PIK3IP1 Phosphoinositide-3-kinase-interacting protein 1 in Homo sapiens

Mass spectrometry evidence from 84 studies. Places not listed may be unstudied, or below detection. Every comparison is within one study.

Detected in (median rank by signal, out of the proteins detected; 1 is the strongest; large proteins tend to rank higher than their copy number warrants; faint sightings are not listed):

* urine; no. 31 of 810 (16 studies, middle half 18 to 52)
* municipal wastewater influent (microbial community with Homo sapiens); no. 110 of 9000 (1 study)
* amniotic fluid; no. 300 of 1800 (1 study)
* cerebrospinal fluid; no. 210 of 720 (29 studies, middle half 140 to 290)
* aqueous humor; no. 280 of 940 (4 studies, 94 to 420)
* vitreous humor; no. 260 of 610 (2 studies, 190 to 340)
* bronchoalveolar lavage fluid; no. 570 of 2000 (1 study)
* HBLAK cells; no. 1600 of 2400 (1 study)
* CD4+ T cells; no. 4200 of 7700 (2 studies, 3500 to 4900)
* SK-N-BE(2) cells; no. 4500 of 7600 (1 study)
* iPSC-derived macrophages; no. 5400 of 9100 (1 study)

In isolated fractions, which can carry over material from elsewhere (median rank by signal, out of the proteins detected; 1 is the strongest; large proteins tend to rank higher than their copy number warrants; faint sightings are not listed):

* cerebrospinal fluid, depleted of abundant proteins; no. 140 of 1500 (2 studies, 110 to 170)
* amniotic fluid, depleted of abundant proteins (Homo sapiens with Human cytomegalovirus); no. 210 of 960 (1 study)
* mesenchymal stromal cells, extracellular vesicles; no. 360 of 2200 (1 study)
* urine, extracellular vesicles; no. 280 of 1200 (2 studies, 61 to 500)

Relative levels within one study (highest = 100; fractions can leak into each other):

* HCC1419 cells 100, HCC1143 cells 67, MCF7 cells 49, SUM149PT cells 46, down to MDA-MB-157 cells 24
* COG-LL-355h cells 100, COG-LL-317 cells 82, MN-60 cells 72, ALL-PO cells 50, down to MOLT-3 cells 6
* NCI-H1975 cells culture medium 100, NCI-H1437 cells culture medium 62, NCI-H23 cells culture medium 5

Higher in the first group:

* human Huh7 hepatoma cells | 10 mM FAC with copper vs untreated | 1.5× (n=4)
* NP-40-soluble fraction of human IMR90 lung fibroblasts | replicative senescent vs proliferative | 1.6× (n=4)
* NP-40-soluble fraction of human IMR90 lung fibroblasts | replicative senescent vs proliferative, both ATP-supplemented | 2.1× (n=4)
* proliferative early-passage human IMR90 lung fibroblasts | Inflachromene (5 days) vs untreated | 2.1× (n=3)
* proliferative early-passage human IMR90 lung fibroblasts | serum starvation (0.01% FBS, 1 day) vs complete medium | 3.9× (n=3)
* human IMR90 lung fibroblasts | replicative senescence vs proliferative cells | 2.6× (n=4)
* human IMR90 lung fibroblasts | replicative senescence vs proliferative | 2.1× (n=4)
* human induced pluripotent stem cells differentiated into keratinocytes in culture | day 17 of differentiation vs day 0 | quantified only in Day 17 (n=5)
* human LX2 hepatic stellate cells | TGFb vs serum-free medium alone | 3.4× (n=3)
* human LX-2 hepatic stellate cell line lysates | TGF-β1 vs untreated | 1.5× (n=6)
* conditioned medium of human LX-2 hepatic stellate cell line | TGF-β1 vs untreated | 2× (n=4)
* conditioned medium of human pancreatic stellate cells | crenolanib vs PDGFB | 3.9× (n=3)
* human SU-DHL-6 diffuse large B cell lymphoma cells | DOT1L inhibitor plus EZH2 inhibitor vs DMSO | 1.7× (n=4)

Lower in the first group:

* surgically resected breast tissue from patients with triple-negative breast cancer | triple-negative breast tumor vs matched adjacent non-tumor tissue | 1.7× (n=9)
* cerebrospinal fluid from human patients | subarachnoid hemorrhage vs control | 2× (n=4)
* adipocytes differentiated in culture from stromal vascular fraction cells of human subcutaneous adipose tissue | rosiglitazone vs solvent control | 2.3× (n=7)
* human HEK293T cells | MARCHF6 knockout vs non-targeting control | 1.8× (n=3)
* human HFFF-TERT fibroblasts, cell-surface glycoprotein enrichment | vaccinia virus infection (18 h) vs mock | 4.3× (n=2)
* human IMR90 lung fibroblasts | 8 uM Bortezomib (4 h) vs untreated, senescent cells | 2.6× (n=4)
* human induced pluripotent stem cells 201B7 vs human dermal fibroblasts HDF1388 in culture | iPSC 201B7 vs parental dermal fibroblasts | quantified only in Fibroblasts (n=3)
* laser-microdissected inner epidermis (excluding stratum corneum) of human skin biopsies | lesional vs non-lesional skin of psoriasis patients | 1.8× (n=8)
* human iPSC-derived macrophages (KOLF2 line) differentiated in culture | LPS (6 h) vs unstimulated | 2.2× (n=3)
* human LX2 hepatic stellate cells | A-83-01 vs no inhibitor, both with TGFb | 1.7× (n=3)
* human LX2 hepatic stellate cells | 25% cell-free amniotic fluid vs none, both with TGFb | 2.8× (n=3)
* human OCI-Ly7 diffuse large B cell lymphoma cells | EZH2 inhibitor vs DMSO | 1.9× (n=4)
* conditioned medium of human pancreatic stellate cells | PDGFB vs DMSO | 4.6× (n=3)
* human SH-SY5Y neuroblastoma cells | differentiated vs undifferentiated, wild type | 5.3× (n=3)
* urine of adult people | CKD stage 5 vs healthy controls | 3.5× (n=6)
* urine of adult people | CKD stage 5 vs CKD stage 1 | 2.6× (n=9)
* urine of people in living kidney transplantation | recipients 4 weeks after transplantation vs donors before transplantation | 7.2× (n=23)

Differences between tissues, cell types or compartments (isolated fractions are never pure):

* Homo sapiens CD4+ T cells | membrane/organelle fraction vs cytosol, resting cells | 2× higher (n=3)
* Homo sapiens cerebrospinal fluid | extracellular vesicles vs input CSF | 9.5× lower (n=2, technical repeats)